## Kank1 (KN motif and ankyrin repeat domains 1) in Rattus norvegicus

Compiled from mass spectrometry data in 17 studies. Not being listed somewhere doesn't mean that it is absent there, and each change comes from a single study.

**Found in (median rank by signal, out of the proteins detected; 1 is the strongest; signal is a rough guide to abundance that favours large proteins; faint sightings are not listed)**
- atrial cardiomyocytes — rank 1200 of 4400 (1 study)
- bone marrow mesenchymal stromal cells — rank 1600 of 7300 (1 study)
- Sertoli cells — rank 1500 of 4400 (1 study)
- cardiomyocytes — rank 1800 of 5500 (1 study)
- kidney — rank 2200 of 7600 (2 studies, 920 to 3600)
- primitive heart tube — rank 2300 of 7100 (1 study)
- heart — rank 2600 of 6400 (3 studies, 2100 to 3700)
- astrocytes — rank 2200 of 3700 (1 study)
- heart primordium — rank 3100 of 7200 (1 study)
- glomerulus — rank 3100 of 6200 (1 study)
- right atrium — rank 3200 of 5700 (1 study)
- left atrium — rank 3300 of 5600 (1 study)
- right ventricle — rank 3300 of 5300 (1 study)
- liver — rank 3700 of 5900 (2 studies, 2800 to 4500)
- left ventricle — rank 3700 of 5400 (1 study)
- INS-1E cells — rank 5100 of 10000 (1 study)
- kidney tubules — rank 4100 of 5900 (1 study)

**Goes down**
- Tbx18 transduction vs GFP transduction [neonatal rat ventricular myocytes in culture]: 1.3x (n=5)
- iE-DAP (24 h) vs untreated [rat alveolar macrophage NR8383 cells]: 1.6x (n=4)

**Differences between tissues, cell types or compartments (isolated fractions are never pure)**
- cytoplasm vs total lysate [Rattus norvegicus INS-1E cells]: 3.2x lower (n=3)
- membrane fraction vs total lysate [Rattus norvegicus INS-1E cells]: 3.9x lower (n=3)
- nucleus vs total lysate [Rattus norvegicus INS-1E cells]: 2.2x lower (n=3)
- tubules vs glomeruli, after ex vivo perifusion [Rattus norvegicus]: 2.7x lower (n=3)

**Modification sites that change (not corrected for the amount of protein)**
- S328 phosphorylation (D4AE58): hyperosmotic stress vs untreated [differentiated rat L6 myotubes]: 2.8x higher (n=3)